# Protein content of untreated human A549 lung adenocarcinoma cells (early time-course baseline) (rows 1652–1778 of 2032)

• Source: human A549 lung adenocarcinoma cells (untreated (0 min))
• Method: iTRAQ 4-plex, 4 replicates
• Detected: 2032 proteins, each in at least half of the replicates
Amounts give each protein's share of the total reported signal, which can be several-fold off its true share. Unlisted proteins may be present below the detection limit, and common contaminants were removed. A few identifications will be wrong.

| Rank | Symbol | Protein | Amount (ppm) | Detected in |
| --- | --- | --- | --- | --- |
| 1652 | PARP4 | Protein mono-ADP-ribosyltransferase PARP4 | 41 | 4/4 |
| 1653 | ADISSP | Adipose-secreted signaling protein | 41 | 4/4 |
| 1654 | SH3GL1 | Endophilin-A2 | 41 | 3/4 |
| 1655 | CIAO2B | Cytosolic iron-sulfur assembly component 2B | 41 | 4/4 |
| 1656 | PHPT1 | 14 kDa phosphohistidine phosphatase | 41 | 3/4 |
| 1657 | OXSR1 | Serine/threonine-protein kinase OSR1 | 41 | 2/4 |
| 1658 | QDPR | Dihydropteridine reductase | 41 | 4/4 |
| 1659 | HADH | Hydroxyacyl-coenzyme A dehydrogenase, mitochondrial | 41 | 2/4 |
| 1660 | RCN2 | Reticulocalbin-2 | 40 | 4/4 |
| 1661 | ACSF2 | Medium-chain acyl-CoA ligase ACSF2, mitochondrial | 40 | 4/4 |
| 1662 | IMP3 | U3 small nucleolar ribonucleoprotein protein IMP3 | 40 | 3/4 |
| 1663 | XPO7 | Exportin-7 | 40 | 4/4 |
| 1664 | SDF4 | 45 kDa calcium-binding protein | 40 | 4/4 |
| 1665 | PIK3R3 | Phosphatidylinositol 3-kinase regulatory subunit gamma | 40 | 2/4 |
| 1666 | ABHD14B | Putative protein-lysine deacylase ABHD14B | 39 | 4/4 |
| 1667 | CHMP5 | Charged multivesicular body protein 5 | 39 | 4/4 |
| 1668 | AGK | Acylglycerol kinase, mitochondrial | 39 | 3/4 |
| 1669 | PMPCB | Mitochondrial-processing peptidase subunit beta | 39 | 4/4 |
| 1670 | ALDOC | Fructose-bisphosphate aldolase C | 39 | 4/4 |
| 1671 | MRC2 | C-type mannose receptor 2 | 39 | 4/4 |
| 1672 | LSM6 | U6 snRNA-associated Sm-like protein LSm6 | 39 | 2/4 |
| 1673 | POLD2 | DNA polymerase delta subunit 2 | 39 | 3/4 |
| 1674 | PI4KA | Phosphatidylinositol 4-kinase alpha | 39 | 2/4 |
| 1675 | PPA2 | Inorganic pyrophosphatase 2, mitochondrial | 38 | 4/4 |
| 1676 | ERCC6L | DNA excision repair protein ERCC-6-like | 38 | 3/4 |
| 1677 | NUDCD2 | NudC domain-containing protein 2 | 38 | 3/4 |
| 1678 | FHOD1 | FH1/FH2 domain-containing protein 1 | 38 | 3/4 |
| 1679 | CD2AP | CD2-associated protein | 38 | 4/4 |
| 1680 | NDUFB10 | NADH dehydrogenase [ubiquinone] 1 beta subcomplex subunit 10 | 38 | 3/4 |
| 1681 | RBM42 | RNA-binding protein 42 | 38 | 4/4 |
| 1682 | PAPSS1 | Bifunctional 3'-phosphoadenosine 5'-phosphosulfate synthase 1 | 38 | 4/4 |
| 1683 | UBAP2 | Ubiquitin-associated protein 2 | 38 | 3/4 |
| 1684 | RBM28 | RNA-binding protein 28 | 38 | 4/4 |
| 1685 | UBXN4 | UBX domain-containing protein 4 | 37 | 2/4 |
| 1686 | RRP1 | Ribosomal RNA processing protein 1 homolog A | 37 | 3/4 |
| 1687 | PUS1 | Pseudouridylate synthase 1 homolog | 37 | 3/4 |
| 1688 | PGM3 | Phosphoacetylglucosamine mutase | 37 | 2/4 |
| 1689 | PSME4 | Proteasome activator complex subunit 4 | 37 | 4/4 |
| 1690 | BMS1 | Ribosome biogenesis protein BMS1 homolog | 37 | 3/4 |
| 1691 | SYNJ2BP | Synaptojanin-2-binding protein | 37 | 2/4 |
| 1692 | SMARCA1 | SWI/SNF-related matrix-associated actin-dependent regulator of chromatin subfamily A member 1 | 37 | 3/4 |
| 1693 | BUD31 | Protein BUD31 homolog | 37 | 4/4 |
| 1694 | RBM27 | RNA-binding protein 27 | 37 | 3/4 |
| 1695 | PUM3 | Pumilio homolog 3 | 37 | 3/4 |
| 1696 | PARVA | Alpha-parvin | 37 | 4/4 |
| 1697 | NUP35 | Nucleoporin NUP35 | 37 | 2/4 |
| 1698 | FLOT1 | Flotillin-1 | 37 | 4/4 |
| 1699 | AP1M1 | AP-1 complex subunit mu-1 | 36 | 2/4 |
| 1700 | CUL3 | Cullin-3 | 36 | 4/4 |
| 1701 | NUFIP2 | FMR1-interacting protein NUFIP2 | 36 | 3/4 |
| 1702 | RPA2 | Replication protein A 32 kDa subunit | 36 | 3/4 |
| 1703 | GALM | Galactose mutarotase | 35 | 4/4 |
| 1704 | PPM1F | Protein phosphatase 1F | 35 | 3/4 |
| 1705 | RPL7L1 | Ribosomal protein uL30-like | 35 | 4/4 |
| 1706 | UFL1 | E3 UFM1-protein ligase 1 | 35 | 4/4 |
| 1707 | ACAA1 | 3-ketoacyl-CoA thiolase, peroxisomal | 35 | 4/4 |
| 1708 | SERPINB9 | Serpin B9 | 35 | 4/4 |
| 1709 | RAP2B/RAP2C/RAP2A | Ras-related protein Rap-2b | 35 | 2/4 |
| 1710 | PCMT1 | Protein-L-isoaspartate(D-aspartate) O-methyltransferase | 35 | 4/4 |
| 1711 | TATDN1 | Deoxyribonuclease TATDN1 | 35 | 3/4 |
| 1712 | GPS1 | COP9 signalosome complex subunit 1 | 35 | 2/4 |
| 1713 | SRM | Spermidine synthase | 34 | 4/4 |
| 1714 | MIX23 | Protein MIX23 | 34 | 3/4 |
| 1715 | BABAM1 | BRISC and BRCA1-A complex member 1 | 34 | 2/4 |
| 1716 | COL5A1 | Collagen alpha-1(V) chain | 34 | 3/4 |
| 1717 | SWAP70 | Switch-associated protein 70 | 34 | 2/4 |
| 1718 | DAP3 | Small ribosomal subunit protein mS29 | 34 | 4/4 |
| 1719 | ATAD1 | Outer mitochondrial transmembrane helix translocase | 34 | 4/4 |
| 1720 | NIPSNAP1 | Protein NipSnap homolog 1 | 34 | 4/4 |
| 1721 | SDCBP | Syntenin-1 | 34 | 4/4 |
| 1722 | SUMO3 | Small ubiquitin-related modifier 3 | 34 | 2/4 |
| 1723 | MAK16 | Protein MAK16 homolog | 33 | 3/4 |
| 1724 | HSPG2 | Basement membrane-specific heparan sulfate proteoglycan core protein | 33 | 3/4 |
| 1725 | ABCC3 | ATP-binding cassette sub-family C member 3 | 33 | 4/4 |
| 1726 | NUP160 | Nuclear pore complex protein Nup160 | 33 | 4/4 |
| 1727 | FLAD1 | FAD synthase | 33 | 4/4 |
| 1728 | AK1 | Adenylate kinase isoenzyme 1 | 32 | 3/4 |
| 1729 | SAFB2 | Scaffold attachment factor B2 | 32 | 2/4 |
| 1730 | AFG3L2 | Mitochondrial inner membrane m-AAA protease component AFG3L2 | 32 | 2/4 |
| 1731 | GALE | UDP-glucose 4-epimerase | 32 | 4/4 |
| 1732 | HNRNPLL | Heterogeneous nuclear ribonucleoprotein L-like | 32 | 3/4 |
| 1733 | HDHD5 | Haloacid dehalogenase-like hydrolase domain-containing 5 | 32 | 4/4 |
| 1734 | RPAP3 | RNA polymerase II-associated protein 3 | 32 | 4/4 |
| 1735 | NUP88 | Nuclear pore complex protein Nup88 | 32 | 3/4 |
| 1736 | NDUFS8 | NADH dehydrogenase [ubiquinone] iron-sulfur protein 8, mitochondrial | 32 | 4/4 |
| 1737 | ECI2 | Enoyl-CoA delta isomerase 2 | 32 | 4/4 |
| 1738 | THOC2 | THO complex subunit 2 | 32 | 2/4 |
| 1739 | SNX5 | Sorting nexin-5 | 32 | 3/4 |
| 1740 | NUBP1 | Cytosolic Fe-S cluster assembly factor NUBP1 | 32 | 3/4 |
| 1741 | NDUFA9 | NADH dehydrogenase [ubiquinone] 1 alpha subcomplex subunit 9, mitochondrial | 31 | 3/4 |
| 1742 | WASHC2C/WASHC2A | WASH complex subunit 2C | 31 | 4/4 |
| 1743 | AMOTL2 | Angiomotin-like protein 2 | 31 | 2/4 |
| 1744 | SKIC8 | Superkiller complex protein 8 | 31 | 4/4 |
| 1745 | SEC23B | Protein transport protein Sec23B | 31 | 4/4 |
| 1746 | MTX2 | Metaxin-2 | 31 | 4/4 |
| 1747 | ANLN | Anillin | 31 | 3/4 |
| 1748 | CORO1B | Coronin-1B | 30 | 4/4 |
| 1749 | RAB11FIP1/RAB11FIP2 | Rab11 family-interacting protein 1 | 30 | 2/4 |
| 1750 | PPP1R9B | Neurabin-2 | 30 | 4/4 |
| 1751 | NCLN | BOS complex subunit NCLN | 30 | 2/4 |
| 1752 | CTSC | Dipeptidyl peptidase 1 | 30 | 4/4 |
| 1753 | FAM98A | Protein FAM98A | 30 | 4/4 |
| 1754 | SCFD1 | Sec1 family domain-containing protein 1 | 30 | 3/4 |
| 1755 | POLDIP2 | Polymerase delta-interacting protein 2 | 30 | 4/4 |
| 1756 | WDR75 | WD repeat-containing protein 75 | 29 | 4/4 |
| 1757 | RELA | Transcription factor p65 | 29 | 2/4 |
| 1758 | VPS26A | Vacuolar protein sorting-associated protein 26A | 29 | 3/4 |
| 1759 | SCARB2 | Lysosome membrane protein 2 | 29 | 3/4 |
| 1760 | LIG3 | DNA ligase 3 | 29 | 4/4 |
| 1761 | PXN | Paxillin | 29 | 3/4 |
| 1762 | SYNGR2 | Synaptogyrin-2 | 29 | 2/4 |
| 1763 | MYO18A | Unconventional myosin-XVIIIa | 29 | 3/4 |
| 1764 | MRPL13 | Large ribosomal subunit protein uL13m | 29 | 4/4 |
| 1765 | STAM | Signal transducing adapter molecule 1 | 29 | 3/4 |
| 1766 | LDLR | Low-density lipoprotein receptor | 29 | 3/4 |
| 1767 | SUPT5H | Transcription elongation factor SPT5 | 29 | 3/4 |
| 1768 | PPT1 | Palmitoyl-protein thioesterase 1 | 28 | 4/4 |
| 1769 | IL18 | Interleukin-18 | 28 | 2/4 |
| 1770 | ELAC2 | Zinc phosphodiesterase ELAC protein 2 | 28 | 4/4 |
| 1771 | ECHDC1 | Ethylmalonyl-CoA decarboxylase | 28 | 3/4 |
| 1772 | PPP2R2A | Serine/threonine-protein phosphatase 2A 55 kDa regulatory subunit B alpha isoform | 28 | 3/4 |
| 1773 | DNAAF5 | Dynein axonemal assembly factor 5 | 28 | 3/4 |
| 1774 | PTK2 | Focal adhesion kinase 1 | 28 | 2/4 |
| 1775 | TRIP10 | Cdc42-interacting protein 4 | 28 | 4/4 |
| 1776 | TTLL12 | Tubulin--tyrosine ligase-like protein 12 | 28 | 3/4 |
| 1777 | IFIT5 | Interferon-induced protein with tetratricopeptide repeats 5 | 28 | 2/4 |
| 1778 | GNA13 | Guanine nucleotide-binding protein subunit alpha-13 | 27 | 4/4 |